RETREG3 (Reticulophagy regulator 3), Sus scrofa

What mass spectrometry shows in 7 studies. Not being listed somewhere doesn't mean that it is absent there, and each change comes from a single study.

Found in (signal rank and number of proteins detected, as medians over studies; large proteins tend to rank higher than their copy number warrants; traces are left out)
• proximal colon — rank 1600 of 3500 (1 study)
• cecum — rank 1800 of 3500 (1 study)
• pancreas — rank 2500 of 6500 (2 studies, 2000 to 3100)
• stomach pylorus — rank 1800 of 3000 (1 study)
• duodenum — rank 2200 of 3500 (1 study)
• liver — rank 3000 of 5600 (1 study)
• pancreatic ductal organoids — rank 3900 of 8300 (1 study)
• longissimus dorsi muscle — rank 3100 of 5100 (1 study)
• lung — rank 4000 of 6100 (1 study)